**ygaE – UPF0421 protein YgaE in Bacillus subtilis**

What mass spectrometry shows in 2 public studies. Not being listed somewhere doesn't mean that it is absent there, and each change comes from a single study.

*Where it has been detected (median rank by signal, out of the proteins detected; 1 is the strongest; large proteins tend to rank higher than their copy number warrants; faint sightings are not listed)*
- cultured cells | #1100 of 1600 (1 study)
- pellicle biofilm | #1700 of 2500 (1 study)

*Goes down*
- 3% ethanol (60 min) vs untreated, in Bacillus subtilis PY79 wild-type cells: 1.8× (n=3)
- 3% ethanol (60 min) vs untreated, in stressosome deletion strain, in Bacillus subtilis PY79 cells with clean deletion of rsbRA-rsbS and all other stressosome components: 2.7× (n=3)
- 20 h vs 8 h of biofilm growth, in pellicle biofilm of Bacillus subtilis NCIB 3610: 6.2× (n=3)
- 32 h vs 8 h of biofilm growth, in pellicle biofilm of Bacillus subtilis NCIB 3610: 7.4× (n=3)